Title: LOC100281040 Aconitate hydratase in Zea mays

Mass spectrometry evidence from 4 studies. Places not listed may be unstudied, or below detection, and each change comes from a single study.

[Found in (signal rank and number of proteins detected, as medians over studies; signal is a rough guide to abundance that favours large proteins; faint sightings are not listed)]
• root	rank 260 of 1000 (3 studies, 120 to 280)
• leaf	rank 510 of 1400 (2 studies, 270 to 750)
• callus	rank 840 of 1400 (1 study)

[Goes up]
• callus induced from mature embryo (one month) vs mature embryo [callus induced in culture from mature zygotic embryos of maize Tuxpeño VS-535 vs mature zygotic embryos of maize Tuxpeño VS-535]: quantified only in Callus from mature (n=3)